# Danio rerio bcat1 Branched-chain-amino-acid aminotransferase

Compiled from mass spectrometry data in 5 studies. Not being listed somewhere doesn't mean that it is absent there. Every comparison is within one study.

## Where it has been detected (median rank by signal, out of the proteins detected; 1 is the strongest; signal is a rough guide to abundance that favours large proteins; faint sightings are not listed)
- liver [no. 1800 of 5200 (1 study)]
- sperm [no. 1800 of 4700 (1 study)]
- eye [no. 1800 of 2700 (1 study)]
- atrium [no. 3000 of 5300 (1 study)]
- larva [no. 3700 of 6000 (1 study)]